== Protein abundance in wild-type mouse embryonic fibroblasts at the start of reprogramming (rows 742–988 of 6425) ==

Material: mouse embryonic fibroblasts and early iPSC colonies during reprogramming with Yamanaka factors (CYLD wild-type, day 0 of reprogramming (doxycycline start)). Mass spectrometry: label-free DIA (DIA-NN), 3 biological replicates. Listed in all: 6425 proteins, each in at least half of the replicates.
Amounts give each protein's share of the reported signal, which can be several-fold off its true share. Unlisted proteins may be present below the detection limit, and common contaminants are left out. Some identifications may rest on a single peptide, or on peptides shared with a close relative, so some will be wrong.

Tm9sf4 | 200 ppm
Lbr | 200 ppm
Eif6 | 200 ppm
Ap2m1 | 200 ppm
Asns | 200 ppm
Csnk2a1 | 200 ppm
Fxr1 | 200 ppm
Ppa1 | 200 ppm
Lman2 | 200 ppm
Dad1 | 200 ppm
Hspg2 | 200 ppm
Cat | 200 ppm
Cdk4 | 200 ppm
Heatr1 | 200 ppm
Rap1a/Rap1b | 200 ppm
Atp6v1a | 200 ppm
Ddx46 | 200 ppm
Nop58 | 200 ppm
Mug1 | 200 ppm
Txndc12 | 200 ppm
Pdlim1 | 190 ppm
Mthfd2 | 190 ppm
Coro1b | 190 ppm
Top2a/Top2b | 190 ppm
Gmeb2 | 190 ppm
Tomm40 | 190 ppm
Psmc3 | 190 ppm
Acot9 | 190 ppm
Sf3b3 | 190 ppm
Epb41l3 | 190 ppm
Camk2d/Camk2g | 190 ppm
Rtn3 | 190 ppm
Psip1 | 190 ppm
Acadl | 190 ppm
Txn | 190 ppm
Eif5 | 190 ppm
Pck2 | 190 ppm
Dhx15 | 190 ppm
Vps35 | 190 ppm
Pitrm1 | 190 ppm
Usp5 | 190 ppm
Agpat4 | 190 ppm
Igf2bp1 | 190 ppm
Ralb | 190 ppm
Sf3b2 | 190 ppm
Myef2 | 190 ppm
Purb/Pura | 190 ppm
Tcea1 | 190 ppm
Ssr2 | 190 ppm
Cdc37 | 190 ppm
Eif2s3x/Eif2s3y | 190 ppm
Ppp2r1a/Ppp2r1b | 190 ppm
Zyx | 190 ppm
Ddb1 | 190 ppm
Polr2f | 190 ppm
Agps | 190 ppm
Sucla2 | 190 ppm
Gatad1 | 190 ppm
Wdr12 | 190 ppm
Mesd | 190 ppm
Ttn | 190 ppm
Myl9 | 190 ppm
Ccdc71 | 180 ppm
Igf2r | 180 ppm
Ssr4 | 180 ppm
Atp6ap1 | 180 ppm
Prdx5 | 180 ppm
Acadvl | 180 ppm
Pakap | 180 ppm
Copa | 180 ppm
Ubap2 | 180 ppm
Srprb | 180 ppm
Capza2 | 180 ppm
Erp44 | 180 ppm
Itm2b | 180 ppm
Rab5c | 180 ppm
Ap1b1/Ap2b1 | 180 ppm
Tomm70 | 180 ppm
Erh | 180 ppm
Acat2 | 180 ppm
Sars1 | 180 ppm
Pelp1 | 180 ppm
Bag2 | 180 ppm
Gnb2 | 180 ppm
Atp5if1 | 180 ppm
Cbx3 | 180 ppm
Fndc3b | 180 ppm
Pdap1 | 180 ppm
Zc3h6 | 180 ppm, found in 2 of 3
Kars1 | 180 ppm
Snrnp70 | 180 ppm
Arpc3 | 180 ppm
Etfa | 180 ppm
Vwa8 | 180 ppm
St13 | 180 ppm
Mlec | 180 ppm
Adk | 180 ppm
Plin3 | 180 ppm
Ccn1 | 180 ppm
Ddx18 | 180 ppm
Zfr | 180 ppm
Mgp | 180 ppm
Ccar1 | 180 ppm
Psmd11 | 180 ppm
Celf1/Celf2 | 170 ppm
Nop56 | 170 ppm
Gmfb | 170 ppm
Chtop | 170 ppm
Ap2a2 | 170 ppm
Gns | 170 ppm
Rap1b | 170 ppm
Dnaja3 | 170 ppm
Fstl1 | 170 ppm
Psmd6 | 170 ppm
Mcm4 | 170 ppm
Mif | 170 ppm
Rad23b | 170 ppm
Atp1b1 | 170 ppm
Atp5me | 170 ppm
Mtch2 | 170 ppm
Dcakd | 170 ppm
Dync1li2 | 170 ppm
Eif4g2 | 170 ppm
Nptn | 170 ppm
Stoml2 | 170 ppm
Hnrnpul2 | 170 ppm
Wbp11 | 170 ppm
Fdft1 | 170 ppm
Npc2 | 170 ppm
Wdr6 | 170 ppm
Grb10 | 170 ppm
Psmb1 | 170 ppm
Eif3g | 170 ppm
Dpm1 | 170 ppm
Mcm7 | 170 ppm
Tnks1bp1 | 170 ppm
Rab5b/Rab5a | 170 ppm
Sec31a | 170 ppm
Nckap1 | 170 ppm
Srpra | 170 ppm
Gm5478 | 170 ppm
Dlat | 170 ppm
Impdh2 | 170 ppm
Numa1 | 170 ppm
Lsm12 | 170 ppm
Rbbp7 | 160 ppm
Gmps | 160 ppm
Rpn2 | 160 ppm
Dhrs1 | 160 ppm
Capg | 160 ppm
Tpp2 | 160 ppm
Eppk1 | 160 ppm
Map1b | 160 ppm
Nop16 | 160 ppm
Manf | 160 ppm
Hk1 | 160 ppm
Rpf2 | 160 ppm
Col6a3 | 160 ppm
Rbm25 | 160 ppm
Sdhb | 160 ppm
Tmed2 | 160 ppm
Tax1bp3 | 160 ppm
Gorasp2 | 160 ppm
Hars1 | 160 ppm
Dlst | 160 ppm
Tes | 160 ppm
Pitpna/Pitpnb | 160 ppm
Nop2 | 160 ppm
Kpna4/Kpna3 | 160 ppm
Ap2b1 | 160 ppm
Pabpc4 | 160 ppm
Hnrnpul1 | 160 ppm
Eif4e | 160 ppm
Arhgef1 | 160 ppm
Tubb2b | 160 ppm
Mthfd1 | 160 ppm
Nup205 | 160 ppm
Lmf2 | 160 ppm
Lamtor3 | 160 ppm
Golim4 | 160 ppm
Abhd16a | 160 ppm
Rab6a | 160 ppm
Acaa2 | 160 ppm
Ifitm2/Ifitm3 | 160 ppm
B2m | 160 ppm
Sf3a2 | 160 ppm
Msrb3 | 160 ppm
Derl1 | 160 ppm
Eif1ax | 160 ppm
Gng12 | 160 ppm
Strap | 150 ppm
Magt1 | 150 ppm
Nhp2 | 150 ppm
Ccdc22 | 150 ppm
Aldh18a1 | 150 ppm
Arhgdib | 150 ppm
Smu1 | 150 ppm
Tspan6 | 150 ppm
Cfdp1 | 150 ppm
Ccdc124 | 150 ppm
Dync1i2 | 150 ppm
Rras | 150 ppm
Gspt2/Gspt1 | 150 ppm
Col6a1 | 150 ppm
Sec63 | 150 ppm
Snrpe | 150 ppm
Lyar | 150 ppm
Flii | 150 ppm
Ufd1 | 150 ppm
Ruvbl1 | 150 ppm
Elob | 150 ppm
Slirp | 150 ppm
Gspt1 | 150 ppm
Qars1 | 150 ppm
Mmut | 150 ppm
Eif3k | 150 ppm
Map7d1 | 150 ppm
Anp32a | 150 ppm
Slc7a5 | 150 ppm
H6pd | 150 ppm
Sh3pxd2a | 150 ppm
Tmsb4x | 150 ppm
Ebna1bp2 | 150 ppm
Hspa1b | 150 ppm
Lonp1 | 150 ppm
Sgpl1 | 150 ppm
Ahnak2 | 150 ppm
Far1 | 150 ppm
Ndufa2 | 150 ppm
Prkaca | 150 ppm
Ehd2 | 150 ppm
S100a10 | 150 ppm
Bub3 | 150 ppm
Col5a2 | 150 ppm
Xrn2 | 150 ppm
Psmb3 | 150 ppm
Poln | 140 ppm
Dbt | 140 ppm
Atp5mg | 140 ppm
Tpp1 | 140 ppm
Ccn4 | 140 ppm
H2bc21/H2bc26/H2bu2 | 140 ppm
Clptm1 | 140 ppm
Supt16h | 140 ppm
Septin9 | 140 ppm
Paics | 140 ppm
Prrc2a | 140 ppm